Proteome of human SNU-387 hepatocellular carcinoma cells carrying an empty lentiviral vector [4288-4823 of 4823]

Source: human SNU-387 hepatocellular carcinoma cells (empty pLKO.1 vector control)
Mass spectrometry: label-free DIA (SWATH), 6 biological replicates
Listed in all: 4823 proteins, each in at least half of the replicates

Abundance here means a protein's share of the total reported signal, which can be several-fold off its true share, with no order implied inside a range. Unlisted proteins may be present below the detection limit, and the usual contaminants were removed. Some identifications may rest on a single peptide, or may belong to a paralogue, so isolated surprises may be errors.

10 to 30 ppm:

ACP2
ADA
AFG2B
AGO1
AGPAT1
AGPAT3
AGPAT4
AGTRAP
AIPL1
AKAP13
AKR1D1
AKT1S1
ALAS1
ALMS1
ANAPC5
ANO10
AP1S2
APAF1
ARHGAP5
ATAD1
ATAD2
ATP6V0A2
AURKB
AVEN
AWAT2/DGAT2L6
BAD
BAG5
BANF1
BCL2L1
BCS1L
BET1L
BMP2K
BOK
BRCC3
BRI3BP
BRIX1
BSCL2
BYSL
C11orf54
C2CD5
C6orf47
CASP1
CASP6
CATIP
CBX8
CCDC83
CCNY
CD14
CDAN1
CDC40
CDK7
CENPV
CHD1/CHD6
CHID1
CHRAC1
CHUK
CLDN11
CLTA
CMBL
COL4A5
COLGALT2
COMMD1
COMMD2
COMMD3
COMMD7
COMMD9
CRABP2
CRELD1
CRIP1
CROCC2/STMN1/STMN2
CTCF
CTDNEP1
CUSTOS
CWC22
CYP2S1
DAGLB
DAP
DCAF11
DERL2
DHRS7B
DHX32
DHX57
DNAAF10
DNAJC21
DNASE2
DUS1L
EIF1AD
ELF1
ELOVL5
EML1
ERCC2
F11R
F2R
FAM234A
FANCD2
FARS2
FASTKD2
FBXO30
FCRL4
FHL2
FIBP
FKBP14
FLAD1
FOXK2
FUT8
FZD7
GABARAP
GALK2
GCA
GINS3
GNPTG
GOSR1
GPATCH11
GPR180
GPX7
GTF2H1
HABP4
HAO2/HAO1
HDDC2
HEATR3
HEATR5B
HINT2
HMBS
HMG20A
HS1BP3
HSDL1
HSP90AA4P
ICMT
IGF2
INPP5K
INTS11
IPO13
ITM2B
KDM5C
KIAA1671
KRAS
KRI1
KRR1
KRTCAP2
LARP6
LIPA
LMBRD1
LPGAT1
LTBP1
LYSMD2
MANEA
MAP1LC3A
MAP3K7
MARCKSL1
MEF2D
METTL13
METTL2B
MFF
MGLL
MIDEAS
MKRN2
MPDZ
MPHOSPH10
MPV17
MRPL16
MRPL17
MRPL3
MRPL34
MRPL41
MRPS18A
MRPS18B
MRPS25
MRPS34
MRRF
MT-ND2
MTIF2
MTMR14
MYO5B/MYO5A
NAA20
NAGLU
NBPF19/NBPF9/NBPF8/…
NDUFA8
NDUFB9
NDUFC2
NEDD4L
NGFR
NGLY1
NISCH
NOB1
NOC4L
NOL9
NOP53
NPM3
NR2C2AP
NRF1
NRM
NTAN1
NVL
OCIAD2
ODR4
OGFOD3
OSBPL5
OSBPL6/OSBPL3
OTUD4
PALS1
PAM
PANK2
PBRM1
PCBD1
PDE2A/ACO1
PDPK1
PHC3
PHF2
PHF23
PHF6
PHKB
PIGG
PIGO
PIP4P2
PKLR
PKN1
PKP4
PLSCR4
PLXNA4/PLXNA1
PODXL
POLR3C
POMK
PPP1R10
PRKRIP1
PRPF39
PRUNE2
PSEN1
PTP4A2
PTPRG
PTTG1IP
PUM2
PXMP2
RAB22A
RAB3B
RAB43
RAB4B
RBM7
RBMS2
RECK
RETREG2
REV3L
RGS10
RHOT1
RINT1
RIOX2
RIPOR1
RNF14
RPA3
RPAP1
RPE
RPP14
RRM2B
RTL8C
RYBP
S100A16
SACS
SAMD9
SCAF11
SEC61G
SEMA4B
SETD1A
SIGMAR1
SKA3
SLC14A1
SLC17A5
SLC20A1
SLC25A15
SLC25A40
SLC29A1
SLC30A6
SLC38A2
SLC39A10
SMAD4
SMARCD1
SMIM20
SMPD1
SMYD5
SOAT1
SP9
SPATS2
SPRYD4
SRPK1
STEEP1
STK3
SUFU
SUPV3L1
SYNE3
SYVN1
TAF7
TBC1D8B
TBCEL
TBL1Y/TBL1XR1
TCEA3
TEX264
TFB2M
TGFB1
TIMM13
TMA16
TMBIM6
TMED1
TMEM11
TMEM120A
TMEM123
TMEM30A
TMEM41B
TMEM59
TMPRSS13
TOMM22
TRANK1
TRAPPC1
TRAPPC11
TRIM13
TRIM3
TRIM4
TRMT1
TRMT5
TSC22D4
TSKU
TSPAN13/TSPAN31
TSPAN9
TTYH3
TXLNG
TXN2
TXNDC15
UBE2Q1
UBR5
ULBP2
URGCP
USP28
USP40
UVRAG
VKORC1
VPS26C
VPS36
VRK2
WDR17
WDR75
WIPI1
WIPI2
YOD1
ZBTB8OS
ZC3H4
ZCCHC3
ZDHHC5
ZNF593
ZSWIM8

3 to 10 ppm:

ABCB10
AGAP1
AHDC1
ALDH5A1
ALG3
ARAP3
AS3MT
ATP6V1D
B3GAT3
B4GALT5
BNIP2
BNIP3
CCDC86
CCNDBP1
CLCN6
CNEP1R1
CPQ
CRADD
CROCC
CYP27A1
CYTH1
DCUN1D5
DENND11
DGUOK
DMAC2
DMAC2L
DUSP15
ECM1
FAM210B
FAM53C
FBLN7
FEZ2
FOXO3
FOXP1
FSTL1
GALC
GDE1
GGPS1
GINS2
GLRX
GNL3L
GPR108
GPR158
GPR82
GRAMD2B
GTF2A1
GTF2A2
GTPBP6
GXYLT1
H2BC17/H2BC3/H2BC4/…
HFE
HMGN3
HSD17B7
HSD3B2
IL18
IL31RA
IMUP
KANK1/KANK2
KCNN4
KDELR1/KDELR2
KDELR3
KIAA1143
KRIT1
LDLRAP1
LHFPL2
LMTK2
LSM1
MAFG
MAP4K5
MDK
MED16
MIX23
MMTAG2
MT1E
NEGR1
NFRKB
NINJ1
NPR2
NUDT19
OSBPL1A
OTUD5
PATL1
PCDHGC3
PCLAF
PDE1C
PDZD8
PJA2
PKMYT1
PLCD3
POMGNT1
PRIM1
PRKAG2
PTAR1
PTER
PTTG1/PTTG2
RAB2B
RABGAP1L
RAMAC
RAP2C
RBM42
RBMXL1
RIOX1
RNASEH2B
RNF113A
RNF170
RXRB
SAAL1
SBF1
SCO1
SERPINB5
SIVA1
SLC1A3
SLC27A1
SLC27A4
SLC4A1AP
SLC4A7
SLC66A3
SNX8
SP3
SPC24
SYNRG
TAOK2
TAOK3
TBC1D17
TGFBR2
THADA
THEM6
TIMM17B
TLK1
TM4SF1
TMED3
TMEM179B
TMEM209
TMEM258
TNFAIP8
TNFSF13B
TOR1B
TP53RK
TPBG
TPST2
TRAM2
TRIM24
TRIP4
TSPAN4
TSSC4
UTP15
VAMP4
VHL
VIRMA
WDR37
WFS1
WLS
YEATS4
ZC3H18
ZNF263

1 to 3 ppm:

ABCG2
AP4S1
CNOT9
DDX10
DPAGT1
DPH1
EPN3
GIPC2
GLT8D1
GMPR/GMPR2
LTO1
MBD1
MED1
MICALL2
MLST8
MRPL14
MTMR9
NCKIPSD
PLEKHG4
PREX1
RGPD1/RGPD2
RNF31
SDR39U1
TBPL1
TRAPPC6B
TRNT1
TUT7
ULBP3
WDR6

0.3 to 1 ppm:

COQ8B
IFIT2
IFIT5
PLCD1
RBKS

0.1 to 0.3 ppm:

LPIN3